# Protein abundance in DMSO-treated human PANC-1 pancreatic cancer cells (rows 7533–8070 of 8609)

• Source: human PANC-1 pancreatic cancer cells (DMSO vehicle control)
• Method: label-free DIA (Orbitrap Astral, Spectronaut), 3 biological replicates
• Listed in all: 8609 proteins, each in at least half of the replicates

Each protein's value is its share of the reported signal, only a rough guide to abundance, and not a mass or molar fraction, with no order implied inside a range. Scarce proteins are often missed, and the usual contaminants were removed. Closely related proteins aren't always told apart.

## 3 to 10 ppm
• AASS
• ABCC3
• ACTMAP
• AK5
• ALCAM
• ANKRD11
• ANKRD49
• AP5M1
• APBB1
• ARHGAP19
• ASAP3
• ASPM
• ATAT1
• ATG10
• B3GNT2
• B3GNTL1
• BCAT1
• BCL9
• BHLHE41
• BMPR2
• C15orf39
• C3
• C6orf89
• CABYR
• CCDC174
• CCNYL1
• CCPG1
• CDKN1B
• CDKN3
• CDT1
• CEBPB
• CEP152
• CHST11
• CIR1
• CLUAP1
• COMTD1
• COX18
• COX6A1
• CRPPA
• CYS1
• DBF4
• DCAF10
• DIXDC1
• DOLPP1
• DPF1
• EFCAB2
• EFNA5
• ELF1
• ELFN1
• EME1
• EPDR1
• EPG5
• ERICH5
• EXTL2
• FAM151B
• FANCG
• FBLIM1
• FBXL8
• FBXO44
• FIG4
• FMNL1
• FOSL2
• FOXP4
• GALNT11
• GALNT6
• GMPR
• GORAB
• GPR39
• GPT2
• GRAMD1A
• GTPBP2
• HLA-E
• IDS
• IFRD2
• IFT56
• IGSF3
• ING4
• IQCE
• IQSEC1
• ISG20
• JADE3
• JMJD4
• KATNBL1
• KCTD17
• KIAA0513
• KIAA1217
• KIAA1549
• KIF24
• KIF3C
• KIF7
• KLF10
• KLHL18
• KLHL22
• LAMC2
• LIMD2
• LRP5
• LRRC28
• LURAP1L
• MAGI1
• MAPK11
• MARCHF6
• MBLAC2
• MBTPS1
• MCM10
• MCM8
• MED26
• MEF2A
• METTL22
• MICA
• MKRN1
• MLYCD
• MNT
• MRNIP
• MROH1
• MYBL2
• MYO9A
• NAV1
• NSUN3
• NUDT18
• NUDT22
• NUDT8
• OCC1
• PABIR2
• PALD1
• PBX2
• PGAP6
• PHAF1
• PHF12
• PIGA
• PIGQ
• PLAAT3
• PLCB4
• PLCD3
• POLH
• POLR3K
• POMT1
• PPM1E
• PPP1R16A
• PPP2R5B
• PSD3
• PSEN2
• PSMC3IP
• PTER
• PTOV1
• PUSL1
• RAB3B
• RAMAC
• RAP1GAP
• REXO1
• RFFL
• RFXANK
• RND3
• RPUSD1
• RTTN
• RYBP
• SCAP
• SCAPER
• SENP2
• SHISA4
• SIAE
• SKP2
• SLC12A6
• SLC20A2
• SLC23A2
• SLC25A14
• SLC25A28
• SNRK
• SOX13
• SOX18
• SP4
• SPRED1
• SVIP
• TAFAZZIN
• TBC1D12
• TBC1D14
• TBC1D30
• TCEAL9
• TECPR1
• TEP1
• THAP4
• THBS3
• THEMIS2
• TICRR
• TMEM106A
• TMEM120B
• TMEM134
• TMEM14C
• TMT1B
• TNIK
• TOR2A
• TRIM62
• TRIM7
• TRMT10A
• TRPM7
• TSTD2
• UBE3B
• USP12
• VAMP4
• VSIR
• YBEY
• ZBTB38
• ZCCHC2
• ZDHHC7
• ZFYVE28
• ZNF516
• ZNRF1
• ZZZ3

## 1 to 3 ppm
• ABHD5
• ADAM15
• ADNP2
• AFF1
• AKIP1
• ALAD
• ALX4
• AMBRA1
• ANGEL1
• ANKRD34A
• ANKRD46
• ARHGAP39
• ARHGAP8
• ARHGEF40
• ARL13B
• ARMCX5
• ASAH1
• ASB13
• ATXN7
• B3GNT5
• B4GALT5
• BAHD1
• BARX1
• BCLAF3
• BLZF1
• BNIP3
• BOK
• BTD
• BTRC
• C9orf72
• CACNA2D1
• CCDC88C
• CCNL2
• CDH1
• CDH2
• CDKN1A
• CENPT
• CEP120
• CEP68
• CEP83
• CFAP410
• CFAP97
• CITED2
• CLDN3
• CLOCK
• CNTNAP1
• CNTROB
• COA5
• CPA4
• CRY1
• CXXC5
• CYB5D2
• CYP27A1
• DCLRE1A
• DENND4A
• DHRS11
• DIS3L
• DMTF1
• DNAL4
• DONSON
• DPYD
• DSTYK
• E2F3
• EFR3A
• EID3
• EIF2AK1
• EIF2AK3
• ELOVL2
• ENPP4
• ENTR1
• ERICH1
• FAAH
• FADS3
• FAM185A
• FAM199X
• FANCA
• FAT2
• FBXL16
• FBXL3
• FBXO11
• FBXO27
• FIGN
• FKBP7
• FMNL3
• FRMD3
• FRMD5
• FURIN
• FZD2
• G2E3
• GAB2
• GAS2L1
• GATAD1
• GBA2
• GCNT2
• GJA1
• GK/GK3
• GLIPR1
• GOLT1B
• GPBP1
• GPRASP2
• GRK5
• H2BC1
• HDAC10
• HERC5
• HERPUD2
• HIVEP1
• HMGXB3
• HOOK2
• HRH1
• HSF2
• IFIH1
• IGFBP4
• IL1RAP
• ING1
• IPMK
• IRF1
• IRF9
• ITGBL1
• ITPKC
• JAG1
• JMJD8
• JMY
• JRKL
• KANSL2
• KCNN4
• KCTD2
• KIAA0930
• KIF18A
• KLF13
• KLHDC3
• KLHL13
• KMO
• KMT2E
• LDHD
• LDLRAD3
• LGALS4
• LIAS
• LIPT1
• LIPT2
• LTBP3
• LYSMD3
• LZTS2
• MACROH2A2
• MARCHF7
• MAST2
• MBIP
• MCOLN1
• MCOLN3
• MCTS2
• MELTF
• METTL18
• MFSD8
• MGAT5
• MIB2
• MIEF1
• MIGA1
• MIIP
• MMAA
• MND1
• MPHOSPH9
• MPPE1
• MSMO1
• MUL1
• MYC
• MYSM1
• NAA80
• NAXD
• NBR1
• NCCRP1
• NCKAP5L
• NEIL2
• NEK2
• NHLRC3
• NPTXR
• NRIP3
• OLFML2A
• ORAI1
• OTUD3
• PACS2
• PAN3
• PCGF3
• PCMTD2
• PDP2
• PET117
• PEX26
• PHF20
• PI4K2B
• PICK1
• PIGB
• PIGW
• PIP5K1C
• PITPNM1
• PITX1
• PLCL2
• PLCXD1
• PLEKHA7
• PLEKHG3
• PLTP
• POLQ
• POPDC1
• PPFIA3
• PPP1R15B
• PRDM15
• PRICKLE3
• PRKAB2
• PROS1
• PROSER1
• PRRX2
• PSMB10
• PTGFRN
• PTK6
• PTPN3
• PTPRM
• PWWP2B
• PWWP3A
• RAB3A
• RBBP8
• RBKS
• RBM41
• RCAN3
• RCBTB2
• RCOR2
• RECQL4
• RFWD3
• RGP1
• RGPD1
• RHOBTB3
• RIN2
• RNF11
• RNF166
• RNLS
• ROGDI
• ROR2
• RPL26L1
• RSAD1
• RTKN2
• RTL10
• RWDD2B
• SAMD4A
• SAYSD1
• SCAI
• SCD5
• SDCCAG8
• SEC11C
• SEMA3A
• SENP7
• SESTD1
• SETD6
• SETD9
• SFMBT1
• SGMS2
• SHROOM3
• SIMC1
• SIVA1
• SLC25A30
• SLC25A37
• SLC25A44
• SLC25A51
• SLC2A6
• SLC31A1
• SLC45A1
• SLC6A17
• SMCR8
• SNAP47
• SNTA1
• SOCS2
• SORBS2
• SOS2
• SOX12
• SPICE1
• SPPL2B
• SRSF8
• SSBP2
• ST6GALNAC4
• STK17B
• STMN3
• SUV39H1
• SVBP
• SYT1
• TAF11
• TAPBPL
• TATDN3
• TBC1D32
• TBC1D9
• TCTN2
• TFDP2
• TFPI
• TGFBR1
• TMCO3
• TMEM129
• TMEM59
• TMEM62
• TPPP
• TRAF3
• TRAK1
• TRAPPC2/TRAPPC2B
• TRIM38
• TSC22D3
• TSPAN9
• TTC21B
• TTC31
• TTC39C
• TUBB4A
• TULP3
• UBN2
• ULBP3
• UVSSA
• WBP1L
• WDFY2
• WIPI1
• XRCC3
• YDJC
• ZBTB44
• ZBTB9
• ZC4H2
• ZDHHC14
• ZFP36L1
• ZFP90
• ZHX1-C8orf76/C8orf76
• ZKSCAN1
• ZNF184
• ZNF3
• ZNF410
• ZNF511
• ZNF524
• ZNF639
• ZNF654
• ZNF724
• ZNF845
• ZRANB3
• ZSCAN21